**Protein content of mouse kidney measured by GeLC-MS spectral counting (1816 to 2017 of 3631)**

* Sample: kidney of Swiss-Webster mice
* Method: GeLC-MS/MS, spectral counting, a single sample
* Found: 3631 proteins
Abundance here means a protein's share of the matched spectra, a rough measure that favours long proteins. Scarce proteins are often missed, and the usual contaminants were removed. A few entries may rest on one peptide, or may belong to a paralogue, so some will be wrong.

| rank | symbol | name | amount (%) |
| --- | --- | --- | --- |
| 1816 | Gm10321 | 60S ribosomal protein L9 | 0.011 |
| 1817 | Sept11 | Septin-11 | 0.011 |
| 1818 | Thap4 | Peroxynitrite isomerase THAP4 | 0.011 |
| 1819 | Serpinb1a | Leukocyte elastase inhibitor A | 0.011 |
| 1820 | Anp32b | Acidic leucine-rich nuclear phosphoprotein 32 family member B | 0.011 |
| 1821 | Sfxn5 | Sideroflexin-5 | 0.011 |
| 1822 | Macrod1 | ADP-ribose glycohydrolase MACROD1 | 0.011 |
| 1823 | Pdlim5 | PDZ and LIM domain protein 5 | 0.011 |
| 1824 | Gm4892 | similar to QM protein | 0.011 |
| 1825 | Ppp6c | Serine/threonine-protein phosphatase 6 catalytic subunit | 0.011 |
| 1826 | Pts | 6-pyruvoyl tetrahydrobiopterin synthase | 0.011 |
| 1827 | Lama2 | Laminin subunit alpha-2 | 0.011 |
| 1828 | Elmo3 | Engulfment and cell motility protein 3 | 0.011 |
| 1829 | Abhd11 | sn-1-specific diacylglycerol lipase ABHD11 | 0.011 |
| 1830 | Dad1 | Dolichyl-diphosphooligosaccharide--protein glycosyltransferase subunit DAD1 | 0.011 |
| 1831 | Hexb | Beta-hexosaminidase subunit beta | 0.011 |
| 1832 | Dpm1 | Dolichol-phosphate mannosyltransferase subunit 1 | 0.011 |
| 1833 | March5 | E3 ubiquitin-protein ligase MARCH5 | 0.011 |
| 1834 | C030006K11Rik | UPF0598 protein C8orf82 homolog | 0.011 |
| 1835 | Serpina3g | Serine protease inhibitor A3G | 0.011 |
| 1836 | Epb4.1 | Protein 4.1 | 0.011 |
| 1837 | Atad1 | Outer mitochondrial transmembrane helix translocase | 0.011 |
| 1838 | Gtpbp1 | GTP-binding protein 1 | 0.011 |
| 1839 | Pef1 | Peflin | 0.011 |
| 1840 | Cul4a | Cullin-4A | 0.011 |
| 1841 | Gmfb | Glia maturation factor beta | 0.011 |
| 1842 | Ptprd | Receptor-type tyrosine-protein phosphatase delta | 0.011 |
| 1843 | Tpp1 | Tripeptidyl-peptidase 1 | 0.011 |
| 1844 | 2310061I04Rik | hypothetical protein LOC69662 | 0.011 |
| 1845 | Lypla2 | Acyl-protein thioesterase 2 | 0.011 |
| 1846 | Uap1 | UDP-N-acetylhexosamine pyrophosphorylase | 0.011 |
| 1847 | Renbp | N-acylglucosamine 2-epimerase | 0.011 |
| 1848 | Bid | BH3-interacting domain death agonist | 0.011 |
| 1849 | Afg3l1 | Mitochondrial inner membrane m-AAA protease component AFG3L1 | 0.011 |
| 1850 | Elac2 | Zinc phosphodiesterase ELAC protein 2 | 0.011 |
| 1851 | Tm9sf2 | Transmembrane 9 superfamily member 2 | 0.011 |
| 1852 | Fundc2 | FUN14 domain-containing protein 2 | 0.011 |
| 1853 | Ube2o | (E3-independent) E2 ubiquitin-conjugating enzyme UBE2O | 0.011 |
| 1854 | Rab17 | Ras-related protein Rab-17 | 0.011 |
| 1855 | Naglu | Alpha-N-acetylglucosaminidase | 0.011 |
| 1856 | Eif2b5 | Translation initiation factor eIF2B subunit epsilon | 0.011 |
| 1857 | Edc4 | Enhancer of mRNA-decapping protein 4 | 0.011 |
| 1858 | Fxyd2 | Sodium/potassium-transporting ATPase subunit gamma | 0.011 |
| 1859 | Mrps9 | Small ribosomal subunit protein uS9m | 0.011 |
| 1860 | Robld3 | Mitogen-activated protein-binding protein-interacting protein | 0.011 |
| 1861 | Galnt11 | Polypeptide N-acetylgalactosaminyltransferase 11 | 0.011 |
| 1862 | Kctd12 | BTB/POZ domain-containing protein KCTD12 | 0.011 |
| 1863 | Bola1 | BolA-like protein 1 | 0.011 |
| 1864 | Vps26b | Vacuolar protein sorting-associated protein 26B | 0.011 |
| 1865 | Mrc1 | Macrophage mannose receptor 1 | 0.011 |
| 1866 | Plcb1 | 1-phosphatidylinositol 4,5-bisphosphate phosphodiesterase beta-1 | 0.011 |
| 1867 | Mvd | Diphosphomevalonate decarboxylase | 0.011 |
| 1868 | Psat1 | Phosphoserine aminotransferase | 0.011 |
| 1869 | Tmem111 | Transmembrane protein 111 | 0.011 |
| 1870 | Nbeal1 | neurobeachin like 1 | 0.011 |
| 1871 | Nap1l4 | Nucleosome assembly protein 1-like 4 | 0.011 |
| 1872 | LOC100044135 | APAF1-interacting protein | 0.011 |
| 1873 | Gfap | Glial fibrillary acidic protein | 0.011 |
| 1874 | Polr2a | DNA-directed RNA polymerase II subunit RPB1 | 0.011 |
| 1875 | Dnajc12 | DnaJ homolog subfamily C member 12 | 0.011 |
| 1876 | Plxna1 | Plexin-A1 | 0.011 |
| 1877 | Lpcat3 | Lysophospholipid acyltransferase 5 | 0.011 |
| 1878 | Mobkl3 | Mps one binder kinase activator-like 3 | 0.011 |
| 1879 | Narg1 | NMDA receptor-regulated protein 1 | 0.011 |
| 1880 | Cnbp | CCHC-type zinc finger nucleic acid binding protein | 0.011 |
| 1881 | Arg2 | Arginase-2, mitochondrial | 0.011 |
| 1882 | Sec11a | Signal peptidase complex catalytic subunit SEC11A | 0.011 |
| 1883 | Vac14 | Protein VAC14 homolog | 0.011 |
| 1884 | Nudt8 | Mitochondrial coenzyme A diphosphatase NUDT8 | 0.011 |
| 1885 | Rasl2-9 | GTP-binding nuclear protein Ran, testis-specific isoform | 0.011 |
| 1886 | 2210404O07Rik | Transmembrane protein HSPC323 homolog | 0.011 |
| 1887 | 9430016H08Rik | Uncharacterized protein C2orf47 homolog, mitochondrial | 0.011 |
| 1888 | Serpina1b | Alpha-1-antitrypsin 1-2 | 0.011 |
| 1889 | Chchd6 | MICOS complex subunit Mic25 | 0.011 |
| 1890 | Brwd2 | Bromodomain and WD repeat-containing protein 2 | 0.011 |
| 1891 | Rabgap1l | Rab GTPase-activating protein 1-like | 0.011 |
| 1892 | Gorasp2 | Golgi reassembly-stacking protein 2 | 0.011 |
| 1893 | Tmem11 | Transmembrane protein 11, mitochondrial | 0.011 |
| 1894 | Syap1 | Synapse-associated protein 1 | 0.011 |
| 1895 | Mrpl22 | Large ribosomal subunit protein uL22m | 0.011 |
| 1896 | Nat13 | N-acetyltransferase NAT13 | 0.011 |
| 1897 | Gm9816 | similar to G protein pathway suppressor 1 | 0.011 |
| 1898 | Cyp2e1 | Cytochrome P450 2E1 | 0.011 |
| 1899 | Timm23 | Mitochondrial import inner membrane translocase subunit Tim23 | 0.011 |
| 1900 | Atp7a | Copper-transporting ATPase 1 | 0.011 |
| 1901 | Acss3 | Acyl-CoA synthetase short-chain family member 3, mitochondrial | 0.011 |
| 1902 | Smarcc2 | SWI/SNF complex subunit SMARCC2 | 0.011 |
| 1903 | Usp14 | Ubiquitin carboxyl-terminal hydrolase 14 | 0.011 |
| 1904 | Eml2 | Echinoderm microtubule-associated protein-like 2 | 0.011 |
| 1905 | Ccdc90b | Coiled-coil domain-containing protein 90B, mitochondrial | 0.011 |
| 1906 | Chi3l3 | Chitinase-3-like protein 3 | 0.011 |
| 1907 | Maoa | Amine oxidase [flavin-containing] A | 0.011 |
| 1908 | Slc34a3 | Sodium-dependent phosphate transport protein 2C | 0.011 |
| 1909 | 2010305A19Rik | Hcp beta-lactamase-like protein C1orf163 homolog | 0.011 |
| 1910 | Supv3l1 | ATP-dependent RNA helicase SUPV3L1, mitochondrial | 0.011 |
| 1911 | Adrm1 | Proteasomal ubiquitin receptor ADRM1 | 0.011 |
| 1912 | S100a1 | Protein S100-A1 | 0.011 |
| 1913 | 2900064A13Rik | UPF0480 protein C15orf24 homolog | 0.011 |
| 1914 | Ckap4 | Cytoskeleton-associated protein 4 | 0.011 |
| 1915 | Pcna | Proliferating cell nuclear antigen | 0.011 |
| 1916 | Usp34 | Ubiquitin carboxyl-terminal hydrolase 34 | 0.011 |
| 1917 | Txndc12 | Thioredoxin domain-containing protein 12 | 0.011 |
| 1918 | Ppp5c | Serine/threonine-protein phosphatase 5 | 0.011 |
| 1919 | Comtd1 | Catechol O-methyltransferase domain-containing protein 1 | 0.011 |
| 1920 | Rbp1 | Retinol-binding protein 1 | 0.011 |
| 1921 | Slc12a6 | Solute carrier family 12 member 6 | 0.011 |
| 1922 | Gm4149 | Putative uncharacterized protein | 0.011 |
| 1923 | 4930572J05Rik | UPF0670 protein C8orf55 homolog | 0.011 |
| 1924 | Pds5a | Sister chromatid cohesion protein PDS5 homolog A | 0.011 |
| 1925 | Herc1 | hect (homologous to the E6-AP (UBE3A) carboxyl terminus) domain and RCC1 (CHC1)-like domain (RLD) 1 | 0.011 |
| 1926 | Swap70 | Switch-associated protein 70 | 0.011 |
| 1927 | Actn1 | Alpha-actinin-1 | 0.011 |
| 1928 | Cops8 | COP9 signalosome complex subunit 8 | 0.0095 |
| 1929 | Tnpo3 | Transportin-3 | 0.0095 |
| 1930 | Gnai1 | Guanine nucleotide-binding protein G(i) subunit alpha-1 | 0.0095 |
| 1931 | Slc33a1 | Acetyl-coenzyme A transporter 1 | 0.0095 |
| 1932 | Ddx58 | Probable ATP-dependent RNA helicase DDX58 | 0.0095 |
| 1933 | Hpca | Neuron-specific calcium-binding protein hippocalcin | 0.0095 |
| 1934 | Inadl | InaD-like protein | 0.0095 |
| 1935 | Enpp1 | Ectonucleotide pyrophosphatase/phosphodiesterase family member 1 | 0.0095 |
| 1936 | Slc37a4 | Glucose 6-phosphate transporter | 0.0095 |
| 1937 | C330023M02Rik | TPR repeat-containing protein C12orf30 homolog | 0.0095 |
| 1938 | Psma8 | Proteasome subunit alpha type-8 | 0.0095 |
| 1939 | Gm11518 | 60S ribosomal protein L27 | 0.0095 |
| 1940 | Ddx42 | ATP-dependent RNA helicase DDX42 | 0.0095 |
| 1941 | Syne1 | Nesprin-1 | 0.0095 |
| 1942 | Atg7 | Ubiquitin-like modifier-activating enzyme ATG7 | 0.0095 |
| 1943 | Itpr2 | Inositol 1,4,5-trisphosphate-gated calcium channel ITPR2 | 0.0095 |
| 1944 | Gm9846 | 40S ribosomal protein S27 | 0.0095 |
| 1945 | Ireb2 | Iron-responsive element-binding protein 2 | 0.0095 |
| 1946 | Mmrn2 | Multimerin-2 | 0.0095 |
| 1947 | Tomm22 | Mitochondrial import receptor subunit TOM22 homolog | 0.0095 |
| 1948 | Endog | Endonuclease G, mitochondrial | 0.0095 |
| 1949 | Pdk3 | [Pyruvate dehydrogenase (acetyl-transferring)] kinase isozyme 3, mitochondrial | 0.0095 |
| 1950 | Gmppb | Mannose-1-phosphate guanylyltransferase catalytic subunit beta | 0.0095 |
| 1951 | Sgta | Small glutamine-rich tetratricopeptide repeat-containing protein alpha | 0.0095 |
| 1952 | Frem2 | FRAS1-related extracellular matrix protein 2 | 0.0095 |
| 1953 | Stx3 | Syntaxin-3 | 0.0095 |
| 1954 | Akr1e1 | 1,5-anhydro-D-fructose reductase | 0.0095 |
| 1955 | Mrpl2 | Large ribosomal subunit protein uL2m | 0.0095 |
| 1956 | Pdk1 | [Pyruvate dehydrogenase (acetyl-transferring)] kinase isozyme 1, mitochondrial | 0.0095 |
| 1957 | Commd2 | COMM domain-containing protein 2 | 0.0095 |
| 1958 | Rpl10l | Large ribosomal subunit protein uL16-like | 0.0095 |
| 1959 | Ncln | BOS complex subunit NCLN | 0.0095 |
| 1960 | Prkcd | Protein kinase C delta type | 0.0095 |
| 1961 | Vbp1 | Prefoldin subunit 3 | 0.0095 |
| 1962 | Pex1 | Peroxisomal ATPase PEX1 | 0.0095 |
| 1963 | Eef1e1 | Eukaryotic translation elongation factor 1 epsilon-1 | 0.0095 |
| 1964 | Aak1 | AP2-associated protein kinase 1 | 0.0095 |
| 1965 | Ggct | Gamma-glutamylcyclotransferase | 0.0095 |
| 1966 | Sat2 | Thialysine N-epsilon-acetyltransferase | 0.0095 |
| 1967 | M6pr | Cation-dependent mannose-6-phosphate receptor | 0.0095 |
| 1968 | Necap2 | Adaptin ear-binding coat-associated protein 2 | 0.0095 |
| 1969 | Oxsm | 3-oxoacyl-[acyl-carrier-protein] synthase, mitochondrial | 0.0095 |
| 1970 | Gng12 | Guanine nucleotide-binding protein G(I)/G(S)/G(O) subunit gamma-12 | 0.0095 |
| 1971 | Uchl3 | Ubiquitin carboxyl-terminal hydrolase isozyme L3 | 0.0095 |
| 1972 | Mfn1 | Mitofusin-1 | 0.0095 |
| 1973 | IPI00131193 | Cytochrome c oxidase subunit 3 | 0.0095 |
| 1974 | Usp4 | Ubiquitin carboxyl-terminal hydrolase 4 | 0.0095 |
| 1975 | Cdipt | CDP-diacylglycerol--inositol 3-phosphatidyltransferase | 0.0095 |
| 1976 | Rab3ip | Rab-3A-interacting protein | 0.0095 |
| 1977 | Fscn1 | Fascin | 0.0095 |
| 1978 | Nhlrc3 | NHL repeat-containing protein 3 | 0.0095 |
| 1979 | Eif3f | Eukaryotic translation initiation factor 3 subunit F | 0.0095 |
| 1980 | Hectd3 | E3 ubiquitin-protein ligase HECTD3 | 0.0095 |
| 1981 | Cd2ap | CD2-associated protein | 0.0095 |
| 1982 | Mrrf | Ribosome-recycling factor, mitochondrial | 0.0095 |
| 1983 | Pde4c | 3',5'-cyclic-AMP phosphodiesterase 4C | 0.0095 |
| 1984 | Aga | N(4)-(beta-N-acetylglucosaminyl)-L-asparaginase | 0.0095 |
| 1985 | Plcg1 | 1-phosphatidylinositol 4,5-bisphosphate phosphodiesterase gamma-1 | 0.0095 |
| 1986 | Mrps27 | Small ribosomal subunit protein mS27 | 0.0095 |
| 1987 | Smg1 | Serine/threonine-protein kinase SMG1 | 0.0095 |
| 1988 | Mcm5 | DNA replication licensing factor MCM5 | 0.0095 |
| 1989 | Pex19 | Peroxisomal biogenesis factor 19 | 0.0095 |
| 1990 | Trappc4 | Trafficking protein particle complex subunit 4 | 0.0095 |
| 1991 | Slc25a17 | Peroxisomal membrane protein PMP34 | 0.0095 |
| 1992 | Ccdc22 | Coiled-coil domain-containing protein 22 | 0.0095 |
| 1993 | Ckap5 | Cytoskeleton-associated protein 5 | 0.0095 |
| 1994 | Heph | Hephaestin | 0.0095 |
| 1995 | Nmnat3 | Nicotinamide/nicotinic acid mononucleotide adenylyltransferase 3 | 0.0095 |
| 1996 | Mpdu1 | Mannose-P-dolichol utilization defect 1 protein | 0.0095 |
| 1997 | Pdcd10 | Programmed cell death protein 10 | 0.0095 |
| 1998 | Rbm14 | RNA-binding protein 14 | 0.0095 |
| 1999 | 2210010C04Rik | trypsinogen 7 | 0.0095 |
| 2000 | Mobkl1a | Mps one binder kinase activator-like 1A | 0.0095 |
| 2001 | Kif1b | Kinesin-like protein KIF1B | 0.0095 |
| 2002 | Gns | N-acetylglucosamine-6-sulfatase | 0.0095 |
| 2003 | Nat2 | Arylamine N-acetyltransferase 2 | 0.0095 |
| 2004 | Ssbp1 | Single-stranded DNA-binding protein, mitochondrial | 0.0095 |
| 2005 | Gm5192 | similar to ribosomal protein L10a | 0.0095 |
| 2006 | Ptk7 | Inactive tyrosine-protein kinase 7 | 0.0095 |
| 2007 | Psmd9 | 26S proteasome non-ATPase regulatory subunit 9 | 0.0095 |
| 2008 | Lin7c | Protein lin-7 homolog C | 0.0095 |
| 2009 | Csnk2b | Casein kinase II subunit beta | 0.0095 |
| 2010 | Cox15 | Heme A synthase COX15 | 0.0095 |
| 2011 | Atp6v0c-ps2 | V-type proton ATPase 16 kDa proteolipid subunit | 0.0095 |
| 2012 | Kras | GTPase KRas | 0.0095 |
| 2013 | Pafah1b3 | Platelet-activating factor acetylhydrolase IB subunit alpha1 | 0.0095 |
| 2014 | LOC100045866 | Transcription elongation factor B polypeptide 1 | 0.0095 |
| 2015 | 2400003C14Rik | IST1 homolog | 0.0095 |
| 2016 | Nudt5 | ADP-sugar pyrophosphatase | 0.0095 |
| 2017 | Cd9 | CD9 antigen | 0.0095 |